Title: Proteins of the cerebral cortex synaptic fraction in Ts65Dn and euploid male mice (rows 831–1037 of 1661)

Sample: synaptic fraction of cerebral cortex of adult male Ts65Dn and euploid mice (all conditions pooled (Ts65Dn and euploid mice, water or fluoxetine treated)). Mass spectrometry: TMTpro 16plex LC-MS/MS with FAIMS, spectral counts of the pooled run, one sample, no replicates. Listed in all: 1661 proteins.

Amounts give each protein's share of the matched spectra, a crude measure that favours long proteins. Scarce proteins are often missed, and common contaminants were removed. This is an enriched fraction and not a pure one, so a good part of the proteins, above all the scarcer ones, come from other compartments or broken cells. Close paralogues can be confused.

rank	gene	protein id	protein	abundance (%)
831	Sv2a	Q9JIS5	Synaptic vesicle glycoprotein 2A	0.028
832	Lingo1	Q9D1T0	Leucine-rich repeat and immunoglobulin-like domain-containing nogo receptor-interacting protein 1	0.028
833	Dhrs4	Q99LB2	Dehydrogenase/reductase SDR family member 4	0.028
834	Fam120c	Q8C3F2	Constitutive coactivator of PPAR-gamma-like protein 2	0.028
835	Flna	Q8BTM8	Filamin-A	0.028
836	Srgap3	Q812A2	SLIT-ROBO Rho GTPase-activating protein 3	0.028
837	Yars1	Q91WQ3	Tyrosine--tRNA ligase, cytoplasmic	0.028
838	Eef1a1	P10126	Elongation factor 1-alpha 1	0.028
839	Arhgap26	Q6ZQ82	Rho GTPase-activating protein 26	0.028
840	Tanc2	A2A690	Protein TANC2	0.028
841	Fam171a2	A2A699	Protein FAM171A2	0.028
842	L1cam	P11627	Neural cell adhesion molecule L1	0.028
843	Abcb1a	P21447	ATP-dependent translocase ABCB1	0.028
844	Ppp2cb	P62715	Serine/threonine-protein phosphatase 2A catalytic subunit beta isoform	0.028
845	Rpl31	P62900	Large ribosomal subunit protein eL31	0.028
846	Tars2	Q3UQ84	Threonine--tRNA ligase, mitochondrial	0.028
847	Lrrc47	Q505F5	Leucine-rich repeat-containing protein 47	0.028
848	Ralgapa1	Q6GYP7	Ral GTPase-activating protein subunit alpha-1	0.028
849	Dync1li2	Q6PDL0	Cytoplasmic dynein 1 light intermediate chain 2	0.028
850	Ppp1r21	Q3TDD9	Protein phosphatase 1 regulatory subunit 21	0.028
851	Cox7a2	P48771	Cytochrome c oxidase subunit 7A2, mitochondrial	0.025
852	Hsd17b8	P50171	(3R)-3-hydroxyacyl-CoA dehydrogenase	0.025
853	Pitpnm2	Q6ZPQ6	Membrane-associated phosphatidylinositol transfer protein 2	0.025
854	Unc13a	Q4KUS2	Protein unc-13 homolog A	0.025
855	Exoc5	Q3TPX4	Exocyst complex component 5	0.025
856	Snx27	Q3UHD6	Sorting nexin-27	0.025
857	Usp5	P56399	Ubiquitin carboxyl-terminal hydrolase 5	0.025
858	Acadm	P45952	Medium-chain specific acyl-CoA dehydrogenase, mitochondrial	0.025
859	Scn2a	B1AWN6	Sodium channel protein type 2 subunit alpha	0.025
860	Kctd12	Q6WVG3	BTB/POZ domain-containing protein KCTD12	0.025
861	Hspa1a	Q61696	Heat shock 70 kDa protein 1A	0.025
862	Trap1	Q9CQN1	Heat shock protein 75 kDa, mitochondrial	0.025
863	Gcn1	E9PVA8	Stalled ribosome sensor GCN1	0.025
864	Gpd1l	Q3ULJ0	Glycerol-3-phosphate dehydrogenase 1-like protein	0.025
865	Eif3a	P23116	Eukaryotic translation initiation factor 3 subunit A	0.025
866	Lmtk3	Q5XJV6	Serine/threonine-protein kinase LMTK3	0.025
867	Gart	Q64737	Trifunctional purine biosynthetic protein adenosine-3	0.025
868	Erc2	Q6PH08	ERC protein 2	0.025
869	Fahd2a	Q3TC72	Oxaloacetate tautomerase Fahd2a, mitochondrial	0.025
870	Eprs1	Q8CGC7	Bifunctional glutamate/proline--tRNA ligase	0.025
871	Cacnb4	Q8R0S4	Voltage-dependent L-type calcium channel subunit beta-4	0.025
872	Vps33a	Q9D2N9	Vacuolar protein sorting-associated protein 33A	0.025
873	Rasal1	Q9Z268	RasGAP-activating-like protein 1	0.025
874	Adcy5	P84309	Adenylate cyclase type 5	0.025
875	Aldh6a1	Q9EQ20	Methylmalonate-semialdehyde/malonate-semialdehyde dehydrogenase [acylating], mitochondrial	0.025
876	Commd3	Q63829	COMM domain-containing protein 3	0.025
877	Psma5	Q9Z2U1	Proteasome subunit alpha type-5	0.025
878	Timm9	Q9WV98	Mitochondrial import inner membrane translocase subunit Tim9	0.025
879	Prdx3	P20108	Thioredoxin-dependent peroxide reductase, mitochondrial	0.025
880	Eci2	Q9WUR2	Enoyl-CoA delta isomerase 2	0.025
881	Txnrd2	Q9JLT4	Thioredoxin reductase 2, mitochondrial	0.025
882	Rtn3	Q9ES97	Reticulon-3	0.025
883	Fn3k	Q9ER35	Fructosamine-3-kinase	0.025
884	Prpf8	Q99PV0	Pre-mRNA-processing-splicing factor 8	0.025
885	Wasl	Q91YD9	Actin nucleation-promoting factor WASL	0.025
886	Pdxk	Q8K183	Pyridoxal kinase	0.025
887	Slc25a23	Q6GQS1	Mitochondrial adenyl nucleotide antiporter SLC25A23	0.025
888	Gnl1	P36916	Guanine nucleotide-binding protein-like 1	0.025
889	Acadl	P51174	Long-chain specific acyl-CoA dehydrogenase, mitochondrial	0.025
890	Pdcd5	P56812	Programmed cell death protein 5	0.025
891	Rpl22	P67984	Large ribosomal subunit protein eL22	0.025
892	Nherf1	P70441	Na(+)/H(+) exchange regulatory cofactor NHE-RF1	0.025
893	Psmb4	P99026	Proteasome subunit beta type-4	0.025
894	Slc30a9	Q5IRJ6	Proton-coupled zinc antiporter SLC30A9, mitochondrial	0.025
895	Zc2hc1a	Q8BJH1	Zinc finger C2HC domain-containing protein 1A	0.025
896	Poglut1	Q8BYB9	Protein O-glucosyltransferase 1	0.025
897	Tmem11	Q8BK08	Transmembrane protein 11, mitochondrial	0.025
898	Shisa7	Q8C3Q5	Protein shisa-7	0.025
899	Cc2d1a	Q8K1A6	Coiled-coil and C2 domain-containing protein 1A	0.025
900	Cisd1	Q91WS0	CDGSH iron-sulfur domain-containing protein 1	0.025
901	Rtn4	Q99P72	Reticulon-4	0.025
902	Ampd2	Q9DBT5	AMP deaminase 2	0.025
903	Psmd13	Q9WVJ2	26S proteasome non-ATPase regulatory subunit 13	0.025
904	Zfr	O88532	Zinc finger RNA-binding protein	0.025
905	Sorbs2	Q3UTJ2	Sorbin and SH3 domain-containing protein 2	0.025
906	Exoc3	Q6KAR6	Exocyst complex component 3	0.025
907	Grm2	Q14BI2	Metabotropic glutamate receptor 2	0.025
908	Hepacam	Q640R3	Hepatic and glial cell adhesion molecule	0.025
909	Fga	E9PV24	Fibrinogen alpha chain	0.025
910	Kif1a	P33173	Kinesin-like protein KIF1A	0.025
911	Ccdc177	Q3UHB8	Coiled-coil domain-containing protein 177	0.025
912	Uchl1	Q9R0P9	Ubiquitin carboxyl-terminal hydrolase isozyme L1	0.025
913	Grb2	Q60631	Growth factor receptor-bound protein 2	0.025
914	Scamp5	Q9JKD3	Secretory carrier-associated membrane protein 5	0.025
915	Vcan	Q62059	Versican core protein	0.025
916	Ubap2l	Q80X50	Ubiquitin-associated protein 2-like	0.025
917	Cdk5	P49615	Cyclin-dependent kinase 5	0.025
918	Ehd1	Q9WVK4	EH domain-containing protein 1	0.025
919	Hnrnph3	D3Z3N4	Heterogeneous nuclear ribonucleoprotein H3	0.025
920	Endog	O08600	Endonuclease G, mitochondrial	0.025
921	Klc2	O88448	Kinesin light chain 2	0.025
922	Cacng3	Q9JJV5	Voltage-dependent calcium channel gamma-3 subunit	0.025
923	Lysmd1	Q9D0E3	LysM and putative peptidoglycan-binding domain-containing protein 1	0.025
924	Sgtb	Q8VD33	Small glutamine-rich tetratricopeptide repeat-containing protein beta	0.025
925	Prkar2a	P12367	cAMP-dependent protein kinase type II-alpha regulatory subunit	0.025
926	Lin7b	O88951	Protein lin-7 homolog B	0.022
927	Ighm	P01872	Immunoglobulin heavy constant mu	0.022
928	Camk2g	Q923T9	Calcium/calmodulin-dependent protein kinase type II subunit gamma	0.022
929	Kiaa0513	Q8R0A7	Uncharacterized protein KIAA0513	0.022
930	Rasal2	E9PW37	RAS protein activator like 2	0.022
931	Get3	O54984	ATPase GET3	0.022
932	Sec24c	G3X972	SEC24 homolog C, COPII coat complex component	0.022
933	Hibch	Q8QZS1	3-hydroxyisobutyryl-CoA hydrolase, mitochondrial	0.022
934	Stxbp5	Q8K400	Syntaxin-binding protein 5	0.022
935	Ogt	Q8CGY8	UDP-N-acetylglucosamine--peptide N-acetylglucosaminyltransferase 110 kDa subunit	0.022
936	Ap1g1	P22892	AP-1 complex subunit gamma-1	0.022
937	Src	P05480	Proto-oncogene tyrosine-protein kinase Src	0.022
938	Farsa	Q8C0C7	Phenylalanine--tRNA ligase alpha subunit	0.022
939	Pcmt1	P23506	Protein-L-isoaspartate(D-aspartate) O-methyltransferase	0.022
940	Gsta4	P24472	Glutathione S-transferase A4	0.022
941	Abi1	Q8CBW3	Abl interactor 1	0.022
942	Lsm6	P62313	U6 snRNA-associated Sm-like protein LSm6	0.022
943	Rps24	P62849	Small ribosomal subunit protein eS24	0.022
944	Gnb5	P62881	Guanine nucleotide-binding protein subunit beta-5	0.022
945	Rpl30	P62889	Large ribosomal subunit protein eL30	0.022
946	Mpp1	P70290	55 kDa erythrocyte membrane protein	0.022
947	Cacna1a	P97445	Voltage-dependent P/Q-type calcium channel subunit alpha-1A	0.022
948	Gmps	Q3THK7	GMP synthase [glutamine-hydrolyzing]	0.022
949	Psd	Q5DTT2	PH and SEC7 domain-containing protein 1	0.022
950	Bcar1	Q61140	Breast cancer anti-estrogen resistance protein 1	0.022
951	Ktn1	Q61595	Kinectin	0.022
952	Mars1	Q68FL6	Methionine--tRNA ligase, cytoplasmic	0.022
953	Dnajc8	Q6NZB0	DnaJ homolog subfamily C member 8	0.022
954	Kcnip4	Q6PHZ8	Kv channel-interacting protein 4	0.022
955	Enpp6	Q8BGN3	Glycerophosphocholine cholinephosphodiesterase ENPP6	0.022
956	Tars3	Q8BLY2	Threonine--tRNA ligase 2, cytoplasmic	0.022
957	Spata2l	Q8BNN1	Spermatogenesis-associated protein 2-like protein	0.022
958	Shfl	Q8CAK3	Shiftless antiviral inhibitor of ribosomal frameshifting protein homolog	0.022
959	Map2k4	P47809	Dual specificity mitogen-activated protein kinase kinase 4	0.022
960	Psmc5	P62196	26S proteasome regulatory subunit 8	0.022
961	Eif4g3	Q80XI3	Eukaryotic translation initiation factor 4 gamma 3	0.022
962	Sorbs1	Q62417	Sorbin and SH3 domain-containing protein 1	0.022
963	FAM120A	Q6A0A9	Constitutive coactivator of PPAR-gamma-like protein 1	0.022
964	Atxn2l	Q7TQH0	Ataxin-2-like protein	0.022
965	Xpnpep3	B7ZMP1	Xaa-Pro aminopeptidase 3	0.022
966	Napb	P28663	Beta-soluble NSF attachment protein	0.022
967	Mtx1	P47802	Metaxin-1	0.022
968	Rps23	P62267	Small ribosomal subunit protein uS12	0.022
969	Cacna1e	Q61290	Voltage-dependent R-type calcium channel subunit alpha-1E	0.022
970	Ube2o	Q6ZPJ3	(E3-independent) E2 ubiquitin-conjugating enzyme UBE2O	0.022
971	Dtna	Q9D2N4	Dystrobrevin alpha	0.022
972	Huwe1	Q7TMY8	E3 ubiquitin-protein ligase HUWE1	0.022
973	Inpp5a	Q7TNC9	Inositol polyphosphate-5-phosphatase A	0.022
974	Trim46	Q7TNM2	Tripartite motif-containing protein 46	0.022
975	Ube2v1	Q9CZY3	Ubiquitin-conjugating enzyme E2 variant 1	0.022
976	Snph	Q80U23	Syntaphilin	0.022
977	Gphn	Q8BUV3	Gephyrin	0.022
978	Slc25a18	Q9DB41	Mitochondrial glutamate carrier 2	0.022
979	Rab6b	P61294	Ras-related protein Rab-6B	0.022
980	H1-5	P43276	Histone H1.5	0.022
981	Srgap2	Q91Z67	SLIT-ROBO Rho GTPase-activating protein 2	0.022
982	Ehd4	Q9EQP2	EH domain-containing protein 4	0.022
983	Dhx30	Q99PU8	ATP-dependent RNA helicase DHX30	0.022
984	Tardbp	Q921F2	TAR DNA-binding protein 43	0.022
985	Dync1li1	Q8R1Q8	Cytoplasmic dynein 1 light intermediate chain 1	0.022
986	Lrpprc	Q6PB66	Leucine-rich PPR motif-containing protein, mitochondrial	0.022
987	Thrap3	Q569Z6	Thyroid hormone receptor-associated protein 3	0.022
988	Tnks1bp1	P58871	182 kDa tankyrase-1-binding protein	0.022
989	Dhx9	O70133	ATP-dependent RNA helicase A	0.022
990	Nrxn2	E9Q7X7	Neurexin-2	0.022
991	Itpr1	P11881	Inositol 1,4,5-trisphosphate-gated calcium channel ITPR1	0.022
992	Lactb	Q9EP89	Serine beta-lactamase-like protein LACTB, mitochondrial	0.022
993	Trim2	Q9ESN6	Tripartite motif-containing protein 2	0.022
994	Pdpk1	Q9Z2A0	3-phosphoinositide-dependent protein kinase 1	0.022
995	Sipa1l1	Q8C0T5	Signal-induced proliferation-associated 1-like protein 1	0.022
996	Igsf21	Q7TNR6	Immunoglobulin superfamily member 21	0.022
997	Ndufs3	Q9DCT2	NADH dehydrogenase [ubiquinone] iron-sulfur protein 3, mitochondrial	0.022
998	Map2k6	P70236	Dual specificity mitogen-activated protein kinase kinase 6	0.022
999	Pin1	Q9QUR7	Peptidyl-prolyl cis-trans isomerase NIMA-interacting 1	0.022
1000	Tubg2	Q8VCK3	Tubulin gamma-2 chain	0.022
1001	Aimp2	Q8R010	Aminoacyl tRNA synthase complex-interacting multifunctional protein 2	0.022
1002	Camkk2	Q8C078	Calcium/calmodulin-dependent protein kinase kinase 2	0.022
1003	Dtd2	Q8BHA3	D-aminoacyl-tRNA deacylase 2	0.022
1004	Dapk1	Q80YE7	Death-associated protein kinase 1	0.022
1005	Cplx1	P63040	Complexin-1	0.022
1006	Mrpl11	Q9CQF0	Large ribosomal subunit protein uL11m	0.022
1007	Arf4	P61750	ADP-ribosylation factor 4	0.022
1008	Rpl27a	P14115	Large ribosomal subunit protein uL15	0.022
1009	Ndufb11	O09111	NADH dehydrogenase [ubiquinone] 1 beta subcomplex subunit 11, mitochondrial	0.022
1010	Pcdh9	F8VPK8	Protocadherin 9	0.022
1011	Fsip2	A2ARZ3	Fibrous sheath-interacting protein 2	0.022
1012	Mark3	Q03141	MAP/microtubule affinity-regulating kinase 3	0.022
1013	Grhpr	Q91Z53	Glyoxylate reductase/hydroxypyruvate reductase	0.022
1014	Slc27a4	Q91VE0	Long-chain fatty acid transport protein 4	0.022
1015	Vta1	Q9CR26	Vacuolar protein sorting-associated protein VTA1 homolog	0.022
1016	Epdr1	Q99M71	Mammalian ependymin-related protein 1	0.022
1017	Hnrnpc	Q9Z204	Heterogeneous nuclear ribonucleoproteins C1/C2	0.022
1018	Syt7	Q9R0N7	Synaptotagmin-7	0.022
1019	Homer2	Q9QWW1	Homer protein homolog 2	0.022
1020	Arfgap1	Q9EPJ9	ADP-ribosylation factor GTPase-activating protein 1	0.022
1021	P33monox	Q9DBN4	Putative monooxygenase p33MONOX	0.022
1022	Dlgap1	Q9D415	Disks large-associated protein 1	0.022
1023	Lrrc57	Q9D1G5	Leucine-rich repeat-containing protein 57	0.022
1024	Denr	Q9CQJ6	Density-regulated protein	0.022
1025	Lap3	Q9CPY7	Cytosol aminopeptidase	0.022
1026	Plpbp	Q9Z2Y8	Pyridoxal phosphate homeostasis protein	0.022
1027	Adam11	Q9R1V4	Disintegrin and metalloproteinase domain-containing protein 11	0.022
1028	Clstn1	Q9EPL2	Calsyntenin-1	0.022
1029	Rp2	Q9EPK2	Protein XRP2	0.022
1030	Cpne6	Q9Z140	Copine-6	0.019
1031	Glo1	Q9CPU0	Lactoylglutathione lyase	0.019
1032	Acot13	Q9CQR4	Acyl-coenzyme A thioesterase 13	0.019
1033	Dnajc19	Q9CQV7	Mitochondrial import inner membrane translocase subunit TIM14	0.019
1034	Atp6v1g1	Q9CR51	V-type proton ATPase subunit G 1	0.019
1035	Magi3	Q9EQJ9	Membrane-associated guanylate kinase, WW and PDZ domain-containing protein 3	0.019
1036	Rdh14	Q9ERI6	Retinol dehydrogenase 14	0.019
1037	Cyp46a1	Q9WVK8	Cholesterol 24-hydroxylase	0.019